**Plasmodium falciparum PF3D7_1408500 Uncharacterized protein [Q8IM11]**

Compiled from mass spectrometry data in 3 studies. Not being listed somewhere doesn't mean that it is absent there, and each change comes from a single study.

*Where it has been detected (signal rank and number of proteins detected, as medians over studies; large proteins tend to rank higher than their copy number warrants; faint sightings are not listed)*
- cultured cells — #620 of 3500 (1 study)
- gametocytes — #1200 of 4300 (1 study)
- asexual blood stage (Plasmodium falciparum with Homo sapiens) — #2300 of 5900 (1 study)

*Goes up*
- DPL deletion vs wild type, day 9 [Plasmodium falciparum IGP2 gametocytes in cultured human red blood cells]: 1.6-fold (n=4)